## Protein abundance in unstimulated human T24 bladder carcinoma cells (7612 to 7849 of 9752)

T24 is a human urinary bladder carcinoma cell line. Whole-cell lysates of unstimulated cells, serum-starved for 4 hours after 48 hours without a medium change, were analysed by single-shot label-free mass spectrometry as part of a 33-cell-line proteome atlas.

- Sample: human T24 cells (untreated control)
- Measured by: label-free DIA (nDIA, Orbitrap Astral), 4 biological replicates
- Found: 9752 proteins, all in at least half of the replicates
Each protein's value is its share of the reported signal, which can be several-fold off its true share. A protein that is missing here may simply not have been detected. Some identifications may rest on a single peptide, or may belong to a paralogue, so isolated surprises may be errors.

Gene	Amount (ppm)	Found in
UBE3D	5.9	4/4
RAB36	5.9	4/4
TMEM9	5.9	4/4
NPAS2	5.9	4/4
COQ10A	5.9	4/4
C9orf72	5.9	4/4
SHB	5.9	4/4
NFX1	5.9	4/4
LENG9	5.9	4/4
PPTC7	5.9	4/4
ELK1	5.9	4/4
CFAP410	5.9	4/4
HOXB7	5.9	4/4
TTC33	5.9	4/4
ZNF90	5.9	4/4
ULK1	5.9	4/4
SAV1	5.8	4/4
JRKL	5.8	4/4
PAM	5.8	4/4
HIVEP2	5.8	4/4
MID1IP1	5.8	4/4
FASTKD1	5.8	4/4
ZKSCAN8	5.8	4/4
ARL13B	5.8	4/4
CLUAP1	5.8	4/4
MECOM	5.8	4/4
USP38	5.8	4/4
CLASRP	5.8	4/4
TTC12	5.8	4/4
CELSR1	5.8	4/4
GPBP1	5.8	4/4
RNF166	5.8	4/4
DENND5A	5.8	4/4
RP9	5.8	4/4
HOXB4	5.8	4/4
PIK3CD	5.8	4/4
TRIM41	5.8	4/4
BANP	5.8	4/4
MCM8	5.8	4/4
GSE1	5.8	4/4
CTBS	5.8	4/4
SNX19	5.8	4/4
CEP76	5.8	4/4
FAM193A	5.8	4/4
ARL14EP	5.8	4/4
AMMECR1	5.8	4/4
DUSP22	5.8	4/4
TMCO4	5.8	4/4
SUPT3H	5.8	4/4
HACE1	5.8	4/4
ING5	5.7	4/4
IDS	5.7	4/4
NEK4	5.7	4/4
AMMECR1L	5.7	4/4
MMAA	5.7	4/4
JOSD2	5.7	4/4
SYTL1	5.7	4/4
DOT1L	5.7	4/4
CHIC2	5.7	4/4
RBM23	5.7	4/4
DNAJB5	5.7	4/4
TERF1	5.7	4/4
TRIM37	5.7	4/4
CNTRL	5.7	4/4
RHBDF1	5.7	4/4
DNAJC14	5.7	4/4
BTBD10	5.7	4/4
NRIP1	5.7	4/4
PDSS2	5.7	4/4
STX2	5.7	4/4
SNN	5.7	4/4
MINDY1	5.7	4/4
SLC35E2B	5.7	4/4
DNAJC30	5.7	4/4
PLCB4	5.7	4/4
TNFAIP3	5.7	4/4
HOXC4	5.7	4/4
MAP3K6	5.6	4/4
ZNF675	5.6	2/4
PIGV	5.6	4/4
STIL	5.6	4/4
ELAC1	5.6	4/4
PHETA2	5.6	4/4
GORAB	5.6	4/4
JADE3	5.6	4/4
ORMDL2	5.6	4/4
ARHGAP27	5.6	4/4
BTRC	5.6	4/4
RNF167	5.6	4/4
EDEM2	5.6	4/4
MLPH	5.6	4/4
BCLAF3	5.6	4/4
CNEP1R1	5.6	4/4
MCEE	5.6	4/4
ABHD17B	5.6	4/4
PLXNA2	5.6	4/4
TLCD3A	5.6	4/4
TMOD1	5.6	4/4
DHRS13	5.6	4/4
ABCC3	5.5	4/4
TXNDC16	5.5	4/4
OTUD5	5.5	4/4
LRRK2	5.5	4/4
SLC35B4	5.5	4/4
ZNF444	5.5	4/4
TRPM7	5.5	4/4
MLXIP	5.5	4/4
SRF	5.5	4/4
PPP1R12B	5.5	4/4
KCTD3	5.5	4/4
PRKAB2	5.5	4/4
BTBD9	5.5	4/4
ING4	5.5	4/4
TRMT10A	5.5	4/4
SLC46A1	5.5	4/4
NAGPA	5.5	4/4
CDR2L	5.5	4/4
CLK4	5.5	4/4
ADIPOR2	5.5	4/4
ROR1	5.5	4/4
ADAMTS15	5.5	4/4
RND3	5.5	4/4
AP5B1	5.5	4/4
RNASEH1	5.5	4/4
PGAP6	5.5	4/4
USP54	5.5	4/4
CCDC28A	5.5	4/4
SLC8A1	5.5	4/4
TSC22D2	5.5	4/4
MBTPS2	5.5	4/4
ADGRG1	5.5	4/4
FLRT3	5.5	4/4
COL4A3	5.5	4/4
KCTD18	5.5	4/4
PRPF40B	5.5	4/4
ATP13A2	5.5	4/4
ACTMAP	5.5	4/4
IFRD1	5.5	4/4
TRAF3IP2	5.5	4/4
THAP4	5.4	4/4
SNX16	5.4	4/4
DIP2C	5.4	4/4
ANKRD26	5.4	4/4
THEMIS2	5.4	4/4
MKNK1	5.4	4/4
RC3H2	5.4	4/4
VSIG10	5.4	4/4
PPARG	5.4	4/4
ASXL1	5.4	4/4
AEBP2	5.4	4/4
E2F6	5.4	4/4
ZHX1	5.4	4/4
PLPP3	5.4	4/4
UPF3A	5.4	4/4
GPR176	5.4	4/4
ZDHHC7	5.4	4/4
MTFR2	5.4	4/4
EXO1	5.4	4/4
LYSMD1	5.4	4/4
DCBLD1	5.4	4/4
SLC35A3	5.4	4/4
C6orf120	5.4	4/4
ITPRIPL2	5.4	4/4
RTKN	5.4	4/4
ZNF688	5.4	3/4
ENKD1	5.4	4/4
GLRX2	5.4	4/4
ZNF511	5.4	4/4
MPV17	5.3	4/4
SLC25A46	5.3	4/4
MAN1A1	5.3	4/4
SLC16A2	5.3	4/4
MVB12B	5.3	4/4
GPCPD1	5.3	4/4
MAP3K5	5.3	4/4
SGO1	5.3	4/4
GKAP1	5.3	4/4
FAM76A	5.3	4/4
MUC16	5.3	4/4
ARHGEF26	5.3	4/4
BTBD1	5.3	4/4
CYP27A1	5.3	4/4
TADA2B	5.3	4/4
KLF12	5.3	4/4
ZNF224	5.3	4/4
ZFAND5	5.3	4/4
CNST	5.3	4/4
HIGD2A	5.3	4/4
ETS1	5.3	4/4
EZH1	5.3	4/4
RWDD3	5.3	4/4
NLRP10	5.3	2/4
HFE	5.3	4/4
UBE2J2	5.3	4/4
ZBTB38	5.3	4/4
SORBS2	5.3	4/4
VEZT	5.3	4/4
POLI	5.3	4/4
DNAAF2	5.3	4/4
ZNF829	5.3	4/4
KDM6A	5.3	4/4
RCN3	5.3	4/4
ZNF280D	5.3	4/4
B4GALT4	5.3	4/4
C9orf50	5.3	4/4
PDGFC	5.3	4/4
NCR3LG1	5.3	4/4
R3HCC1L	5.2	4/4
WDR62	5.2	4/4
DNAJC25	5.2	4/4
CCNF	5.2	4/4
DTWD1	5.2	4/4
ZNF407	5.2	4/4
TSPAN4	5.2	4/4
CCDC85B	5.2	4/4
SMYD4	5.2	4/4
TMEM222	5.2	4/4
PCBP3	5.2	4/4
MDM2	5.2	4/4
CCNT2	5.2	4/4
RELL1	5.2	4/4
TMEM243	5.2	4/4
ERRFI1	5.2	4/4
FNIP2	5.2	4/4
LATS2	5.2	4/4
UNC93B1	5.2	4/4
HDAC4	5.2	4/4
NIPA1	5.2	4/4
CCDC186	5.2	4/4
FAM86B2/FAM86B1	5.2	4/4
LRP5	5.2	4/4
TASP1	5.2	4/4
ADCK1	5.2	4/4
COMTD1	5.2	4/4
TTC14	5.2	4/4
SMIM7	5.2	4/4
HERPUD1	5.2	4/4
RPS6KC1	5.2	4/4